== Protein abundance in the left ventricle of sedentary sham-operated Wistar rats ==

Left ventricular myocardium was taken from adult Wistar rats that had sham surgery and stayed sedentary. They were the reference group in a study of supravalvar aortic stenosis, in which the ascending aorta is narrowed to impose chronic pressure overload on the left ventricle. Proteins were measured by label-free LC-MS/MS.

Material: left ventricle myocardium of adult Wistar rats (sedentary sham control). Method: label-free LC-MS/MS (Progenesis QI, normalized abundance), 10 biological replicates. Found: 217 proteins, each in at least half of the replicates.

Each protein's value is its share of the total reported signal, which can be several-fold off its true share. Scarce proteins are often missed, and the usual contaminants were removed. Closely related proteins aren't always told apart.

1. Ckmt2 – Creatine kinase: 9.1%
2. Mdh2 – Malate dehydrogenase, mitochondrial: 6.8%
3. Atp5f1b – ATP synthase F(1) complex catalytic subunit beta, mitochondrial: 4.2%
4. Mb – Myoglobin: 4.1%
5. Ldhb – L-lactate dehydrogenase B chain: 3.5%
6. Ckm – Creatine kinase M-type: 2.9%
7. Ogdh – 2-oxoglutarate dehydrogenase complex component E1: 2.7%
8. Aco2 – Aconitate hydratase, mitochondrial: 2.6%
9. Mdh1 – Malate dehydrogenase, cytoplasmic: 2.1%
10. Nnt – Proton-translocating NAD(P)(+) transhydrogenase: 2%
11. Slc25a3 – Solute carrier family 25 member 3: 1.5%
12. Fabp3 – Fatty acid-binding protein, heart: 1.5%
13. Ndufa4 – NDUFA4_ mitochondrial complex-associated: 1.4%
14. Etfa – Electron transfer flavoprotein subunit alpha, mitochondrial: 1.3%
15. Atp5po – ATP synthase peripheral stalk subunit OSCP, mitochondrial: 1.2%
16. Cox4i1 – Cytochrome c oxidase subunit 4 isoform 1, mitochondrial: 1%
17. Etfb – Electron transfer flavoprotein subunit beta: 0.99%
18. Acadl – Long-chain specific acyl-CoA dehydrogenase, mitochondrial: 0.87%
19. Prdx1/Prdx4 – Peroxiredoxin-1: 0.8%
20. Hadh – Hydroxyacyl-coenzyme A dehydrogenase, mitochondrial: 0.8%
21. Ldha – L-lactate dehydrogenase A chain: 0.72%
22. Aldoa – Fructose-bisphosphate aldolase A: 0.71%
23. Aldoart2 – Fructose-bisphosphate aldolase: 0.7%
24. Slc25a4 – ADP/ATP translocase 1: 0.69%
25. Aldh2/Aldh1a2 – Aldehyde dehydrogenase, mitochondrial: 0.66%
26. Tpi1 – Triosephosphate isomerase: 0.65%
27. Aldh6a1 – Methylmalonate-semialdehyde/malonate-semialdehyde dehydrogenase [acylating], mitochondrial: 0.65%
28. Got1 – Aspartate aminotransferase, cytoplasmic: 0.64%
29. P56571 – ES1 protein homolog, mitochondrial: 0.61%
30. Prdx3 – Thioredoxin-dependent peroxide reductase, mitochondrial: 0.59%
31. Got2 – Aspartate aminotransferase, mitochondrial: 0.57%
32. Pygm – Alpha-1_4 glucan phosphorylase: 0.55%
33. Ckb – Creatine kinase B-type: 0.53%
34. Ndufs1 – NADH-ubiquinone oxidoreductase 75 kDa subunit, mitochondrial: 0.53%
35. Cs – Citrate synthase, mitochondrial: 0.49%
36. Dlst – Dihydrolipoyllysine-residue succinyltransferase component of 2-oxoglutarate dehydrogenase complex, mitochondrial: 0.49%
37. Atp5f1a – ATP synthase subunit alpha: 0.49%
38. Eno3 – Beta-enolase: 0.48%
39. Uba52/Ubb/Ubc – Ubiquitin-ribosomal protein eL40 fusion protein: 0.48%
40. Atp2a2/Atp2a3 – Sarcoplasmic/endoplasmic reticulum calcium ATPase 2: 0.47%
41. Echs1 – Enoyl-CoA hydratase, mitochondrial: 0.45%
42. Acads – Short-chain specific acyl-CoA dehydrogenase, mitochondrial: 0.45%
43. Pkm – Pyruvate kinase PKM: 0.45%
44. AC110981.1 – Gp_dh_N domain-containing protein: 0.44%
45. Trmt11 – tRNA (guanine(10)-N(2))-methyltransferase TRMT11: 0.44%
46. F1LUI2 – Gp_dh_C domain-containing protein: 0.43%
47. Pccb – Propionyl-CoA carboxylase beta chain, mitochondrial: 0.42%
48. Hspbp1 – Hsp70-binding protein 1: 0.42%
49. Myl3 – Myosin light chain 3: 0.41%
50. Idh2 – Isocitrate dehydrogenase: 0.39%
51. Dlat – Dihydrolipoyllysine-residue acetyltransferase component of pyruvate dehydrogenase complex, mitochondrial: 0.38%
52. Atp5f1d – ATP synthase F(1) complex subunit delta, mitochondrial: 0.38%
53. LOC103694855 – Globin a1: 0.37%
54. Cryab – Alpha-crystallin B chain: 0.37%
55. Cox7a2 – Cytochrome c oxidase subunit 7A2, mitochondrial: 0.36%
56. Pgk1 – Phosphoglycerate kinase 1: 0.35%
57. Dbi – Acyl-CoA-binding protein: 0.34%
58. Rnf20 – E3 ubiquitin protein ligase: 0.34%
59. P11517 – Hemoglobin subunit beta-2: 0.33%
60. Atp5mk – ATP synthase F(0) complex subunit k, mitochondrial: 0.33%
61. Ndufv2 – NADH dehydrogenase [ubiquinone] flavoprotein 2, mitochondrial: 0.32%
62. Hbb – Hemoglobin subunit beta-1: 0.31%
63. Acsl1 – Long-chain-fatty-acid--CoA ligase 1: 0.31%
64. Atp5pb – ATP synthase peripheral stalk subunit b, mitochondrial: 0.3%
65. Ggta1l1 – N-acetyllactosaminide alpha-1,3-galactosyltransferase-like 1: 0.3%
66. M0R660 – Glyceraldehyde-3-phosphate dehydrogenase: 0.3%
67. Oxct1 – Succinyl-CoA:3-ketoacid coenzyme A transferase 1, mitochondrial: 0.29%
68. Ndufa10 – NADH dehydrogenase [ubiquinone] 1 alpha subcomplex subunit 10, mitochondrial: 0.28%
69. Uqcrc1 – Cytochrome b-c1 complex subunit 1, mitochondrial: 0.28%
70. Tuba8 – Tubulin alpha-8 chain: 0.28%
71. Tsnaxip1 – Similar to translin-associated factor X (Tsnax) interacting protein 1 (Predicted): 0.27%
72. Mt-co2 – Cytochrome c oxidase subunit 2: 0.26%
73. Uqcrc2 – Cytochrome b-c1 complex subunit 2, mitochondrial: 0.26%
74. Hspd1 – 60 kDa heat shock protein, mitochondrial: 0.26%
75. Arhgdia – Rho GDP-dissociation inhibitor 1: 0.25%
76. Pygb – Glycogen phosphorylase, brain form: 0.24%
77. Prdx2 – Peroxiredoxin-2: 0.23%
78. Ndufa13 – Complex I-B16.6: 0.23%
79. Csrp3 – Cysteine and glycine-rich protein 3: 0.23%
80. Ndufb10 – Complex I-PDSW: 0.23%
81. Hspb1 – Heat shock protein beta-1: 0.23%
82. Hpx – Hemopexin: 0.23%
83. Acot2 – Acyl-coenzyme A thioesterase 2, mitochondrial: 0.23%
84. Hadha – Trifunctional enzyme subunit alpha, mitochondrial: 0.23%
85. Pklr – Pyruvate kinase PKLR: 0.22%
86. Sdha – Succinate dehydrogenase [ubiquinone] flavoprotein subunit, mitochondrial: 0.22%
87. Atp5pf – ATP synthase peripheral stalk subunit F6, mitochondrial: 0.22%
88. Hadhb – Trifunctional enzyme subunit beta, mitochondrial: 0.21%
89. Barx1 – BARX homeobox 1: 0.21%
90. Fabp4 – Fatty acid-binding protein, adipocyte: 0.21%
91. Nme1 – Nucleoside diphosphate kinase A: 0.21%
92. Acadvl – Very long-chain specific acyl-CoA dehydrogenase, mitochondrial: 0.2%
93. A0A0G2JYG9 – 60S ribosomal protein L13: 0.2%
94. Sucla2 – Succinate--CoA ligase: 0.2%
95. RGD1560402 – Phosphoglycerate kinase: 0.2%
96. Vdac3 – Non-selective voltage-gated ion channel VDAC3: 0.2%
97. Dld – Dihydrolipoyl dehydrogenase, mitochondrial: 0.2%
98. Ndufv1 – NADH dehydrogenase [ubiquinone] flavoprotein 1_ mitochondrial: 0.2%
99. Hspb6 – Heat shock protein beta-6: 0.19%
100. Ak1 – Adenylate kinase isoenzyme 1: 0.19%
101. Kng1 – T-kininogen 2: 0.18%
102. Pebp1 – Phosphatidylethanolamine-binding protein 1: 0.18%
103. Ivd – Isovaleryl-CoA dehydrogenase, mitochondrial: 0.18%
104. Mrps31 – Small ribosomal subunit protein mS31: 0.18%
105. Acaa2 – 3-ketoacyl-CoA thiolase, mitochondrial: 0.17%
106. Rab11fip1 – Rab11 family-interacting protein 1: 0.17%
107. Hspa9 – Stress-70 protein, mitochondrial: 0.17%
108. A0A0G2K3D3 – Uncharacterized protein: 0.17%
109. A0A0G2JX41 – 60S ribosomal protein L9: 0.16%
110. Serpina1 – Alpha-1-antiproteinase: 0.15%
111. Vdac1 – Non-selective voltage-gated ion channel VDAC1: 0.15%
112. Myl4 – Myosin light chain 4: 0.15%
113. Akr1b1 – Aldo-keto reductase family 1 member B1: 0.15%
114. Uqcrfs1 – Cytochrome b-c1 complex subunit Rieske, mitochondrial: 0.15%
115. Emsy – EMSY transcriptional repressor_ BRCA2-interacting: 0.15%
116. Atp5pd – ATP synthase peripheral stalk subunit d, mitochondrial: 0.14%
117. Inka2 – Hypothetical LOC310764 (Predicted)_ isoform CRA_b: 0.14%
118. Etfdh – Electron transfer flavoprotein-ubiquinone oxidoreductase, mitochondrial: 0.14%
119. Ndufb4 – Complex I-B15: 0.14%
120. Ndufb5 – Complex I-SGDH: 0.13%
121. Uqcr10 – Ubiquinol-cytochrome c reductase_ complex III subunit X: 0.13%
122. Maoa – Amine oxidase [flavin-containing] A: 0.12%
123. Ncor1 – Nuclear receptor corepressor 1: 0.12%
124. Glud1 – Glutamate dehydrogenase 1, mitochondrial: 0.12%
125. Hint1 – Adenosine 5'-monophosphoramidase HINT1: 0.12%
126. Hspa8 – Heat shock cognate 71 kDa protein: 0.12%
127. Sod1 – Superoxide dismutase [Cu-Zn]: 0.11%
128. Washc2 – WASH complex subunit 2: 0.11%
129. Pgam2 – Phosphoglycerate mutase 2: 0.11%
130. Ovol3 – Ovo-like zinc finger 3: 0.11%
131. Erich5 – Glutamate-rich 5: 0.1%
132. Aldoc – Fructose-bisphosphate aldolase C: 0.099%
133. Alb – Albumin: 0.095%
134. Acadm – Medium-chain specific acyl-CoA dehydrogenase, mitochondrial: 0.095%
135. Hba1 – Hemoglobin subunit alpha-1/2: 0.094%
136. Actb/Actg1 – Actin, cytoplasmic 1: 0.093%
137. Acat1 – Acetyl-CoA acetyltransferase, mitochondrial: 0.088%
138. Eif3a – Eukaryotic translation initiation factor 3 subunit A: 0.088%
139. A1i3 – Alpha-1-inhibitor 3: 0.085%
140. Gse1 – Gse1 coiled-coil protein: 0.085%
141. Slc25a11 – Mitochondrial 2-oxoglutarate/malate carrier protein: 0.083%
142. Anxa5 – Annexin A5: 0.082%
143. Hp – Haptoglobin: 0.081%
144. Pfn1 – Profilin-1: 0.08%
145. Ndufs3 – Complex I-30kD: 0.079%
146. Slfn13 – Schlafen family member 13: 0.077%
147. Hprt1 – Hypoxanthine-guanine phosphoribosyltransferase: 0.075%
148. Pygl – Glycogen phosphorylase, liver form: 0.073%
149. Idh3a – Isocitrate dehydrogenase [NAD] subunit alpha, mitochondrial: 0.072%
150. Slc25a12 – Electrogenic aspartate/glutamate antiporter SLC25A12, mitochondrial: 0.071%
151. Pgam1 – Phosphoglycerate mutase 1: 0.071%
152. Park7 – Parkinson disease protein 7 homolog: 0.068%
153. Tuba4a – Tubulin alpha-4A chain: 0.067%
154. Plxnb3 – Plexin-B3: 0.066%
155. Cycs – Cytochrome c, somatic: 0.064%
156. Dxo – Decapping and exoribonuclease protein: 0.062%
157. Hbz – Hemoglobin subunit zeta: 0.062%
158. Actr3 – Actin-related protein 3: 0.062%
159. A0A0G2JWT9 – Uncharacterized protein: 0.06%
160. Ndufa6 – NADH dehydrogenase [ubiquinone] 1 alpha subcomplex subunit 6: 0.06%
161. Slc25a5 – ADP/ATP translocase 2: 0.059%
162. Pgm1 – Phosphoglucomutase-1: 0.057%
163. Hbe1 – Epsilon 1 globin: 0.056%
164. Pdhb – Pyruvate dehydrogenase E1 component subunit beta, mitochondrial: 0.056%
165. Tufm – Elongation factor Tu, mitochondrial: 0.055%
166. Vdac2 – Non-selective voltage-gated ion channel VDAC2: 0.054%
167. Slc25a31 – Solute carrier family 25 member 31: 0.047%
168. LOC120096209 – Gp_dh_N domain-containing protein: 0.045%
169. Hsp90ab1/Hsp90aa1 – Heat shock protein HSP 90-beta: 0.045%
170. Eno1 – Alpha-enolase: 0.043%
171. Pdha1 – Pyruvate dehydrogenase E1 component subunit alpha, somatic form, mitochondrial: 0.039%
172. Tuba1b – Tubulin alpha-1B chain: 0.038%
173. Ndufa12 – NADH dehydrogenase [ubiquinone] 1 alpha subcomplex subunit 12: 0.037%
174. Prdx6 – Peroxiredoxin-6: 0.037%
175. Fhl1 – Four and a half LIM domains protein 1: 0.034%
176. Ppia – Peptidyl-prolyl cis-trans isomerase A: 0.034%
177. Igh-1a – Ig gamma-2B chain C region: 0.032%
178. A0A0G2JVI3 – Uncharacterized protein: 0.031%
179. A0A0G2K099 – ATP synthase F1 subunit alpha: 0.031%
180. Myo1b – Unconventional myosin-Ib: 0.03%
181. Spen – Spen family transcriptional repressor: 0.029%
182. Dipk2a – Divergent protein kinase domain 2A: 0.029%
183. Tpi1l1 – Triosephosphate isomerase: 0.027%
184. Stx6 – Syntaxin-6: 0.025%, detected in 9 of 10
185. Cox6b1 – Cytochrome c oxidase subunit: 0.025%
186. Gapdhs – Glyceraldehyde-3-phosphate dehydrogenase, testis-specific: 0.025%
187. Sclt1 – Sodium channel and clathrin linker 1: 0.025%
188. Crip2 – Cysteine-rich protein 2: 0.023%
189. Ndufb11 – Complex I-ESSS: 0.023%
190. Prdx5 – Peroxiredoxin-5, mitochondrial: 0.023%
191. Eno2 – Gamma-enolase: 0.021%
192. Tpm1 – Tropomyosin alpha-1 chain: 0.021%
193. Pgk2 – Phosphoglycerate kinase: 0.018%
194. Cyc1 – Cytochrome c-1: 0.017%
195. Acta2/Actc1/Actg2 – Actin, aortic smooth muscle: 0.017%
196. Adh4 – Alcohol dehydrogenase 5: 0.016%
197. Gpi – Glucose-6-phosphate isomerase: 0.016%
198. Rpl7-ps3 – Ab2-073: 0.016%
199. AABR07038567.1 – Tnp_22_trimer domain-containing protein: 0.015%
200. Hspa1a/Hspa1b – Heat shock 70 kDa protein 1A: 0.014%
201. Nme2 – Nucleoside diphosphate kinase B: 0.013%
202. Vim – Vimentin: 0.013%
203. Katnal2 – Katanin p60 ATPase-containing subunit A-like 2: 0.01%
204. Dnaja1 – DnaJ homolog subfamily A member 1: 0.0096%
205. A0A0G2JUV9 – 60S ribosomal protein L36: 0.0091%
206. D3ZZD5 – DUF4205 domain-containing protein: 0.0089%
207. Fh – Fumarate hydratase, mitochondrial: 0.0086%
208. Rps27a-ps28 – 40S ribosomal protein S27a: 0.0057%, detected in 9 of 10
209. Lamc2 – Laminin subunit gamma 2: 0.0055%
210. Phb1 – Prohibitin 1: 0.0049%, detected in 9 of 10
211. Eci1 – Enoyl-CoA delta isomerase 1, mitochondrial: 0.0046%
212. Hspa5 – Endoplasmic reticulum chaperone BiP: 0.0041%
213. Acot1 – Acyl-coenzyme A thioesterase 1: 0.0037%
214. Tgm2 – Protein-glutamine gamma-glutamyltransferase 2: 0.0035%, detected in 8 of 10
215. Idh1 – Isocitrate dehydrogenase [NADP] cytoplasmic: 0.0034%, detected in 9 of 10
216. Hspa1l – Heat shock 70 kDa protein 1-like: 0.0012%
217. Actbl2 – Actin_ beta-like 2: 0.0011%, detected in 8 of 10

Proteins of mitochondrial energy metabolism lead the list, including mitochondrial creatine kinase, malate dehydrogenase, ATP synthase, aconitase and electron transfer flavoproteins, alongside myoglobin, muscle creatine kinase and heart fatty acid-binding protein. Sarcomeric proteins are not among the highest-ranked entries, so the ranking should not be read as a full picture of myofibrillar content.